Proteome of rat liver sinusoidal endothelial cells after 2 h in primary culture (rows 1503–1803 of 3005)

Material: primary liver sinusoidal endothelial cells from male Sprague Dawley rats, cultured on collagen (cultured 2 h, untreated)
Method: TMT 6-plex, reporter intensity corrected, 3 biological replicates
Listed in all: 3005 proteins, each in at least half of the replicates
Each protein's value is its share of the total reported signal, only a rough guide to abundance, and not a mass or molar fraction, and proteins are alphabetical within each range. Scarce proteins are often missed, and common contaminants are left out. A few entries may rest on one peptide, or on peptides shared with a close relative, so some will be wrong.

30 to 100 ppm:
A1i3/Mug1/Mug2 (Alpha-1-inhibitor 3)
Aak1 (AP2-associated protein kinase 1)
Abracl (ABRA C-terminal-like)
Acads (Short-chain specific acyl-CoA dehydrogenase, mitochondrial)
Acot2/Acot1 (Acyl-coenzyme A thioesterase 2, mitochondrial)
Acox3 (Peroxisomal acyl-coenzyme A oxidase 3)
Acsf3 (Acyl-CoA synthetase family member 3)
Acsm1 (Acyl-CoA synthetase medium-chain family member 1)
Acy1a (Aminoacylase-1A)
Ago2 (Protein argonaute-2)
Ahcyl1 (S-adenosylhomocysteine hydrolase-like protein 1)
Ak3 (GTP:AMP phosphotransferase AK3, mitochondrial)
Aldh1l2 (10-formyltetrahydrofolate dehydrogenase)
Amacr (Alpha-methylacyl-CoA racemase)
Anp32e (Acidic leucine-rich nuclear phosphoprotein 32 family member E)
Ap3b1 (AP-3 complex subunit beta)
Ap3d1 (Adaptor-related protein complex 3, delta 1 subunit)
Arpc1a (Actin-related protein 2/3 complex subunit 1A)
Asap1 (Arf-GAP with SH3 domain, ANK repeat and PH domain-containing protein 1)
Asgr1 (Asialoglycoprotein receptor 1)
Atg3 (Ubiquitin-like-conjugating enzyme ATG3)
Atp13a1 (Cation-transporting ATPase)
Atp2b1 (Plasma membrane calcium-transporting ATPase 1)
Atp5mg (ATP synthase F(0) complex subunit g, mitochondrial)
Atp6v0c (V-type proton ATPase 16 kDa proteolipid subunit c)
Atp6v1f (V-type proton ATPase subunit F)
Atp6v1g1 (V-type proton ATPase subunit G)
Basp1 (Brain acid soluble protein 1)
Bax (Apoptosis regulator BAX)
Bclaf1 (BCL2-associated transcription factor 1)
Bola2 (BolA family member 2)
Btf3l4 (Transcription factor BTF3)
Ca3 (Carbonic anhydrase 3)
Calcrl (Calcitonin gene-related peptide type 1 receptor)
Capn5 (Calpain-5)
Cars (Cysteinyl-tRNA synthetase)
Ccz1b (CCZ1 homolog B, vacuolar protein-trafficking and biogenesis-associated)
Cd44 (CD44 antigen)
Chdh (Choline dehydrogenase, mitochondrial)
Chmp2b (Charged multivesicular body protein 2B)
Chmp5 (Charged multivesicular body protein 5)
Ckap5 (Cytoskeleton-associated protein 5)
Clec14a (C-type lectin domain family 14, member a)
Clec4m (C-type lectin domain family 4 member M)
Clip2 (CAP-Gly domain-containing linker protein 2)
Cnrip1 (CB1 cannabinoid receptor-interacting protein 1)
Commd10 (COMM domain containing 10, isoform CRA_a)
Commd4 (COMM domain containing 4 (Predicted), isoform CRA_c)
Commd8 (COMM domain containing 8 (Predicted), isoform CRA_a)
Copg2 (Coatomer subunit gamma-2)
Cops2 (COP9 signalosome complex subunit 2)
Coro1a (Coronin-1A)
Cox7a2 (Cytochrome c oxidase subunit 7A2, mitochondrial)
Cox7a2l (Cytochrome c oxidase subunit 7A2-like)
Cpne1 (Copine-1)
Cpsf6 (Cleavage and polyadenylation specific factor 6, 68kDa (Predicted), isoform CRA_b)
Creg1 (Cellular repressor of E1A-stimulated genes (Predicted), isoform CRA_b)
Crip1 (Cysteine-rich protein 1)
Csde1 (Cold shock domain-containing protein E1)
Csnk2a1 (Casein kinase II subunit alpha)
Csrp2 (Cysteine and glycine-rich protein 2)
Cyb5r1 (NADH-cytochrome b5 reductase 1)
Cygb (Cytoglobin)
Cyp4f5 (Cytochrome P450 4F5)
Czib (CXXC motif containing zinc binding protein)
D3ZSF3 (Peptidyl-prolyl cis-trans isomerase)
Dag1 (Dystroglycan 1)
Dazap1 (DAZ associated protein 1, isoform CRA_a)
Dbn1 (Drebrin)
Dctn3 (Dynactin subunit 3)
Ddx21 (Nucleolar RNA helicase 2)
Denr (Density-regulated protein)
Dkc1 (H/ACA ribonucleoprotein complex subunit DKC1)
Dmgdh (Dimethylglycine dehydrogenase, mitochondrial)
Dnajc8 (DnaJ homolog subfamily C member 8)
Dnm3 (Dynamin-3)
Dynlt1 (Dynein light chain Tctex-type 1)
Eci2 (Enoyl-CoA delta isomerase 2)
Eif3g (Eukaryotic translation initiation factor 3 subunit G)
Elmo2 (Engulfment and cell motility 2)
Emc8 (ER membrane protein complex subunit 8)
Emcn (Endomucin)
Enoph1 (Enolase-phosphatase E1)
Exoc2 (Exocyst complex component 2)
Exoc3l2 (Exocyst complex component 3-like 2)
Exoc8 (Exocyst complex component 8)
Fah (Fumarylacetoacetase)
Fam162a (Protein FAM162A)
Fasn (Fatty acid synthase)
Fcer1g (High affinity immunoglobulin epsilon receptor subunit gamma)
Fcn1 (Ficolin-1)
Fdx1 (Adrenodoxin, mitochondrial)
Fech (Ferrochelatase)
Fgd5 (FYVE, RhoGEF and PH domain-containing 5)
Fkbp4 (Peptidyl-prolyl cis-trans isomerase FKBP4)
Fmnl2 (Formin-like 2)
Galt (Galactose-1-phosphate uridylyltransferase)
Gba (Glucosylceramidase)
Gbe1 (1,4-alpha-glucan branching enzyme 1)
Gcn1l1 (GCN1 eIF2 alpha kinase activator-like 1)
Gcsh (Glycine cleavage system H protein, mitochondrial)
Gimap1 (GTPase, IMAP family member 1)
Gimap9 (GIMAP9)
Glo1 (Lactoylglutathione lyase)
Gna11 (Guanine nucleotide-binding protein subunit alpha-11)
Gnai3 (Guanine nucleotide-binding protein G(i) subunit alpha-3)
Gpnmb (Transmembrane glycoprotein NMB)
Gps1 (COP9 signalosome complex subunit 1)
Gpx4 (Phospholipid hydroperoxide glutathione peroxidase)
Gpx7 (Glutathione peroxidase)
Grpel1 (GrpE protein homolog 1, mitochondrial)
Gsdmd (Gasdermin D)
Gsk3b (Glycogen synthase kinase-3 beta)
Gtf2i (General transcription factor II-I)
Gucy1a1 (Guanylate cyclase soluble subunit alpha-1)
Gulp1 (PTB domain-containing engulfment adapter protein 1)
Gypc (Glycophorin-C)
Hacd3 (Very-long-chain (3R)-3-hydroxyacyl-CoA dehydratase)
Hagh (Hydroxyacylglutathione hydrolase, mitochondrial)
Hcls1 (Hematopoietic cell-specific LYN substrate 1)
Hk2 (Hexokinase-2)
Hs1bp3 (HCLS1-binding protein 3)
Hsd3b5 (NADPH-dependent 3-keto-steroid reductase Hsd3b5)
Hsdl2 (Hydroxysteroid dehydrogenase-like protein 2)
Hspb1 (Heat shock protein beta-1)
Hyal1 (Hyaluronidase-1)
Iars2 (Isoleucyl-tRNA synthetase 2, mitochondrial)
Ifitm2 (Interferon-induced transmembrane protein 2)
Impdh2 (Inosine-5'-monophosphate dehydrogenase 2)
Inpp5a (Inositol polyphosphate-5-phosphatase A)
Isg15 (ISG15 ubiquitin-like modifier)
Itga9 (Integrin subunit alpha 9)
Itgb2 (Integrin beta)
Kdelr1/Kdelr2 (ER lumen protein-retaining receptor 1)
Kif13b (Kinesin family member 13B)
Kmt5c (Histone-lysine N-methyltransferase KMT5C)
Lactb (Lactamase, beta)
Lama1 (Laminin subunit alpha 1)
Lamtor2 (Late endosomal/lysosomal adaptor, MAPK and MTOR activator 2)
Lars (Leucyl-tRNA synthetase)
Lct (Lactase/phlorizin hydrolase)
Lgals9 (Galectin-9)
Lipe (Hormone-sensitive lipase)
Lmod3 (Leiomodin 3)
LOC103690005 (RCG53953, isoform CRA_a)
Lrpprc (Leucine-rich PPR motif-containing protein, mitochondrial)
Lrrc57 (Leucine-rich repeat-containing protein 57)
Lsm8 (LSM8 homolog, U6 small nuclear RNA associated (S. cerevisiae))
Lxn (Latexin)
Manba (Beta-mannosidase)
Map1s (Microtubule-associated protein 1S)
Map4k4 (Mitogen-activated protein kinase kinase kinase kinase 4)
Mapk1ip1l (Mitogen-activated protein kinase 1-interacting protein 1-like)
Mcfd2 (Multiple coagulation factor deficiency protein 2 homolog)
Mcts1 (Malignant T-cell-amplified sequence 1)
Mcu (Mitochondrial calcium uniporter)
Me1 (NADP-dependent malic enzyme)
MGC108823 (Interferon-gamma-inducible GTPase Ifgga3 protein)
Mia3 (MIA family member 3, ER export factor)
Mob1a (MOB kinase activator 1A)
Mthfd1 (C-1-tetrahydrofolate synthase, cytoplasmic)
Myct1 (Myc target 1)
Myl9 (Myosin regulatory light polypeptide 9)
Myo1d (Unconventional myosin-Id)
Naa15 (N(alpha)-acetyltransferase 15, NatA auxiliary subunit)
Nagk (N-acetyl-D-glucosamine kinase)
Ndrg1 (Protein NDRG1)
Ndrg2 (Protein NDRG2)
Ndufa2 (NADH dehydrogenase [ubiquinone] 1 alpha subcomplex subunit 2)
Ndufa8 (NADH dehydrogenase [ubiquinone] 1 alpha subcomplex subunit 8)
Ndufab1 (Acyl carrier protein)
Ndufc2 (NADH dehydrogenase [ubiquinone] 1 subunit C2)
Ndufs7 (NADH dehydrogenase (Ubiquinone) Fe-S protein 7)
Ndufs8 (NADH dehydrogenase (Ubiquinone) Fe-S protein 8 (Predicted), isoform CRA_a)
Ndufv1 (NADH dehydrogenase [ubiquinone] flavoprotein 1, mitochondrial)
Ndufv3 (NADH dehydrogenase [ubiquinone] flavoprotein 3, mitochondrial)
Nedd8 (Ubiquitin-like protein NEDD8)
Nfkb2 (Nuclear factor kappa B subunit 2)
Nhp2 (H/ACA ribonucleoprotein complex subunit 2)
Nmral1 (NmrA-like family domain-containing protein 1)
Nop58 (Nucleolar protein 58)
Nqo1 (NAD(P)H dehydrogenase [quinone] 1)
Nup62 (Nuclear pore glycoprotein p62)
Ostc (Oligosaccharyltransferase complex subunit OSTC)
P2rx4 (P2X purinoceptor 4)
Paip1 (Poly(A)-binding protein-interacting protein 1)
Palm (Paralemmin-1)
Pccb (Propionyl-CoA carboxylase beta chain, mitochondrial)
Pcyt1a (Choline-phosphate cytidylyltransferase A)
Pdcd10 (Programmed cell death protein 10)
Pdcd6 (Programmed cell death protein 6)
Pdgfrb (Platelet-derived growth factor receptor beta)
Pdlim7 (PDZ and LIM domain protein 7)
Pdxk (Pyridoxal kinase)
Pfdn4 (Prefoldin subunit 4)
Pfdn5 (Prefoldin 5 (Predicted), isoform CRA_a)
Pfdn6 (H2-K region expressed gene 2, rat orthologue)
Pgrmc2 (Membrane-associated progesterone receptor component 2)
Phf5a (PHD finger-like domain-containing protein 5A)
Phpt1 (Phosphohistidine phosphatase 1)
Pi4ka (Phosphatidylinositol 4-kinase alpha)
Pip4k2a (Phosphatidylinositol 5-phosphate 4-kinase type-2 alpha)
Pkn1 (Serine/threonine-protein kinase N1)
Plod1 (Procollagen-lysine,2-oxoglutarate 5-dioxygenase 1)
Plod3 (Multifunctional procollagen lysine hydroxylase and glycosyltransferase LH3)
Pnn (Pinin, desmosome-associated protein)
Poglut3 (Protein O-glucosyltransferase 3)
Ppm1g (Protein phosphatase 1G)
Ppme1 (Protein phosphatase methylesterase 1)
Ppp1cc (Serine/threonine-protein phosphatase PP1-gamma catalytic subunit)
Ppp1r18 (Protein phosphatase 1, regulatory subunit 18)
Ppp2r5a (Serine/threonine-protein phosphatase 2A 56 kDa regulatory subunit)
Ppp6r3 (Protein phosphatase 6, regulatory subunit 3)
Prcp (Prolylcarboxypeptidase)
Prpf40a (Pre-mRNA processing factor 40 homolog A (Yeast) (Predicted))
Prpsap1 (Phosphoribosyl pyrophosphate synthase-associated protein 1)
Prrc1 (Protein PRRC1)
Psmd7 (Proteasome (Prosome, macropain) 26S subunit, non-ATPase, 7 (Predicted))
Psme3 (Glucose-6-phosphatase)
Ptk2 (Focal adhesion kinase 1)
Rab12 (Ras-related protein Rab-12)
Rabgap1 (G protein-coupled receptor 21 (Predicted), isoform CRA_a)
Rad21 (RAD21 cohesin complex component)
Ralgapa2 (Ral GTPase-activating protein subunit alpha-2)
Rap1gds1 (RAP1, GTP-GDP dissociation stimulator 1 (Predicted), isoform CRA_b)
Rbms1 (RNA-binding motif, single-stranded-interacting protein 1)
Rbpms (RNA-binding protein with multiple splicing)
Rcc2 (Regulator of chromosome condensation 2)
Rcsd1 (RCSD domain containing 1 (Predicted), isoform CRA_b)
Rela (Transcription factor p65)
RGD1311703 (Similar to sid2057p)
RGD1562399 (Similar to 40S ribosomal protein S2)
Rhob (Rho-related GTP-binding protein RhoB)
Rlc-a (Myosin regulatory light chain RLC-A)
Rnps1 (RNA-binding protein with serine-rich domain 1)
Rpl37a (Large ribosomal subunit protein eL43)
Rps29 (Small ribosomal subunit protein uS14)
Rps6ka3 (Ribosomal protein S6 kinase)
Rras2 (RAS-related 2)
RT1-CE4 (RT1 class I, locus CE4)
Rtn1 (Reticulon-1)
Rufy1 (RUN and FYVE domain-containing 1)
S100a11 (Protein S100-A11)
S100a16 (S100 calcium binding protein A16 (Predicted), isoform CRA_a)
S100a6 (Protein S100-A6)
Sec23b (Sec23 homolog B, coat complex II component)
Sec24c (SEC24 homolog C, COPII coat complex component)
Sec62 (Translocation protein SEC62)
Sec63 (SEC63 homolog, protein translocation regulator)
Slc25a10 (Mitochondrial dicarboxylate carrier)
Slc39a7 (Zinc transporter SLC39A7)
Smap1 (Small ArfGAP 1)
Smarca5 (SWI/SNF related, matrix associated, actin dependent regulator of chromatin, subfamily a, member 5 (Predicted), isoform CRA_a)
Smarce1 (SWI/SNF-related matrix-associated actin-dependent regulator of chromatin subfamily E member 1)
Smu1 (WD40 repeat-containing protein SMU1)
Snrnp40 (Small nuclear ribonucleoprotein U5 subunit 40)
Snrpc (U1 small nuclear ribonucleoprotein C)
Sntb2 (Syntrophin, beta 2)
Spcs3 (Signal peptidase complex subunit 3)
Srp68 (Signal recognition particle subunit SRP68)
Ssr4 (Translocon-associated protein subunit delta)
Ssrp1 (FACT complex subunit SSRP1)
Stat2 (Signal transducer and activator of transcription)
Stat3 (Signal transducer and activator of transcription 3)
Stat6 (Signal transducer and activator of transcription)
Stt3b (RCG25591, isoform CRA_a)
Stx2 (Syntaxin-2)
Stxbp1 (Syntaxin-binding protein 1)
Stxbp3 (Syntaxin binding protein 3, isoform CRA_a)
Synj1 (Synaptojanin-1)
Tacc1 (Transforming, acidic coiled-coil-containing protein 1)
Tes (Testin)
Tfam (Transcription factor A, mitochondrial)
Timm44 (Mitochondrial import inner membrane translocase subunit TIM44)
Tiprl (TIP41-like protein)
Tmem109 (Voltage-gated monoatomic cation channel TMEM109)
Tmem30a (Cell cycle control protein 50A)
Tmem43 (Transmembrane protein 43)
Tmem56 (Transmembrane protein 56)
Tmt1b (Thiol S-methyltransferase TMT1B)
Tmtc3 (Transmembrane and tetratricopeptide repeat containing 3 (Predicted), isoform CRA_a)
Tomm70 (Mitochondrial import receptor subunit TOM70)
Top2a (DNA topoisomerase 2-alpha)
Tpp2 (Tripeptidyl-peptidase 2)
Trim23 (E3 ubiquitin-protein ligase TRIM23)
Trip10 (Cdc42-interacting protein 4)
Tsg101 (Tumor susceptibility gene 101 protein)
Tuba1c (Tubulin alpha-1C chain)
Ube2v2 (Ubiquitin-conjugating enzyme E2 variant 2)
Ube2z (Ubiquitin-conjugating enzyme E2 Z)
Ugdh (UDP-glucose 6-dehydrogenase)
Ugt2b10 (UDP-glucuronosyltransferase)
Upf1 (Regulator of nonsense transcripts 1)
Vac14 (Protein VAC14 homolog)
Vkorc1 (Vitamin K epoxide reductase complex subunit 1)
Vps13c (Vacuolar protein sorting 13C)
Vps35l (VPS35 endosomal protein-sorting factor-like)
Washc1 (WASH complex subunit 1)
Wipf1 (WAS/WASL-interacting protein family member 1)
Ykt6 (Synaptobrevin homolog YKT6)
Zfp207 (RCG33491, isoform CRA_b)